== PBDC1 – Polysaccharide biosynthesis domain containing 1 in Equus caballus ==

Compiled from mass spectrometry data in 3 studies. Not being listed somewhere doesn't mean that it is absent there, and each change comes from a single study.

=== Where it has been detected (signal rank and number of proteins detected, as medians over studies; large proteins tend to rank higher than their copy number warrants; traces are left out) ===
superficial digital flexor tendon  no. 1600 of 4600 (1 study)
myofibroblasts  no. 1500 of 3200 (1 study)
common digital extensor tendon  no. 1700 of 3800 (1 study)
deep digital flexor tendon  no. 1900 of 3900 (1 study)
right ventricle  no. 2700 of 4600 (1 study)
left ventricle  no. 2700 of 4500 (1 study)
right atrium  no. 2800 of 4800 (1 study)
left atrium  no. 3000 of 4500 (1 study)